At4g27700 Rhodanese-like domain-containing protein 14, chloroplastic, Arabidopsis thaliana

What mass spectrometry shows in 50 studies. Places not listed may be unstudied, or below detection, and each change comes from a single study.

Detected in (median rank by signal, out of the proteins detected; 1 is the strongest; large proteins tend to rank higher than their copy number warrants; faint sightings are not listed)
shoot; no. 810 of 4400 (5 studies, 610 to 4000)
whole plant; no. 1000 of 4600 (5 studies, 450 to 3900)
leaf; no. 780 of 2600 (11 studies, middle half 560 to 1000)
seedling; no. 1100 of 4100 (14 studies, middle half 950 to 1700)
seed; no. 1900 of 7800 (1 study)
seedling (Arabidopsis thaliana with Actinacidiphila cocklensis); no. 1200 of 2400 (1 study)
seedling (Arabidopsis thaliana with Actinacidiphila bryophytorum); no. 1300 of 2400 (1 study)
rosette; no. 1900 of 3800 (3 studies, 690 to 2200)
leaf epidermis; no. 2100 of 3700 (1 study)
leaf epidermis (Arabidopsis thaliana with Fusarium graminearum); no. 2400 of 3600 (1 study)

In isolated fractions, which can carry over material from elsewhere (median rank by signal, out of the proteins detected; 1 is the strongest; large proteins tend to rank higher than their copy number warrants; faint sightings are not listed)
shoot, thylakoids; no. 170 of 2600 (1 study)
leaf, thylakoid membranes; no. 230 of 1100 (3 studies, 160 to 270)
leaf, chloroplasts; no. 260 of 1400 (1 study)
chloroplasts; no. 670 of 3700 (1 study)
seed, polysomes; no. 1300 of 5300 (1 study)

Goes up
whole seedlings of Arabidopsis thaliana Col-0 grown 3 days in the dark | 24 h white light vs 0 h (etiolated) | 2.8-fold (n=3)
whole seedlings of Arabidopsis thaliana Col-0 grown 3 days in the dark | 48 h white light vs 0 h (etiolated) | 4.8-fold (n=3)
whole seedlings of Arabidopsis thaliana Col-0 grown 3 days in the dark | 72 h white light vs 0 h (etiolated) | 7-fold (n=3)
whole seedlings of Arabidopsis thaliana Col-0 grown 3 days in the dark | 96 h white light vs 0 h (etiolated) | 8.1-fold (n=3)
Arabidopsis thaliana cell suspension cultures | light-grown vs dark-grown | quantified only in light (n=4)

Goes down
rosette leaves of Arabidopsis thaliana Col-0 plants | combined high light and chilling stress (72 h) vs control conditions, in Col-0 | 1.5-fold (n=3)
leaves of mature rosette of Arabidopsis thaliana | ciaf1-1 mutant vs wild type Col-0 | 1.4-fold (n=2)
seeds of Arabidopsis thaliana accession Col-0 | imbibed (48 h) vs after-ripened seeds, monosomal fraction | 9.5-fold (n=3)
seeds of Arabidopsis thaliana accession Col-0 | imbibed (48 h) vs freshly harvested seeds, polysomal fraction | 4.7-fold (n=3)
seeds of Arabidopsis thaliana accession Cvi-0 | imbibed (48 h) vs after-ripened seeds, monosomal fraction | 8.2-fold (n=3)
seedlings of Arabidopsis thaliana Col-0 | clpc1 mutant vs wild type | 1.7-fold (n=3)
seedlings of Arabidopsis thaliana Col-0 | gun1-101 clpc1 double mutant (20 days) vs wild type (11 days) | 2-fold (n=3)
3-day-old Arabidopsis thaliana seedlings | bpg2-2 mutant vs wild type | 2.3-fold (n=3)
3-day-old Arabidopsis thaliana seedlings | bpg2 mutant with heterozygous uS10c deletion vs wild type | 5.6-fold (n=3)
6-day-old Arabidopsis thaliana gun1-102 mutant seedlings | lincomycin vs untreated, in gun1-102 mutant | quantified only in gun1 control (n=3)
8-day-old dark-grown seedlings of Arabidopsis thaliana | lon1-1 mutant vs wild type Col-0 | 1.6-fold (n=3)
whole Arabidopsis thaliana plants | var1-1 mutant vs wild type, under cold stress at 12 °C | 7.3-fold (n=3)
shoots of 14-day-old Arabidopsis thaliana seedlings grown on MS Gelzan plates | proUBQ10::sfGFP-MfnG (OMY-producing) vs wild type | 1.7-fold (n=3)
Arabidopsis thaliana Col-0 plants | nitrogen starvation vs control with nitrogen | 2.6-fold (n=4)
Arabidopsis thaliana plants | nitrogen starvation vs control with nitrogen, in atg5 knockout | 1.6-fold (n=4)

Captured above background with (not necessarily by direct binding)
anti-GFP pull-downs from leaves of adult Arabidopsis thaliana plants inoculated with Pseudomonas syringae pv. tomato DC3000 hrcC- | YFP-RH3 pull-down vs untransformed control, Pst DC3000 hrcC- inoculated | 7.3-fold (n=3)
anti-GFP pull-downs from three-week-old Arabidopsis thaliana plants | SWP73B-YFP pull-down vs YFP-only control | quantified only in SWP73B bait (n=6)
anti-GFP pull-downs from three-week-old Arabidopsis thaliana plants | SWP73A-YFP pull-down vs YFP-only control | 2.2-fold (n=6)
streptavidin pull-downs from Arabidopsis thaliana seedlings expressing RGA-TurboID vs streptavidin pull-downs from Arabidopsis thaliana seedlings expressing GFP-TurboID | RGA-TurboID pull-down vs GFP-TurboID control | 2.3-fold (n=3)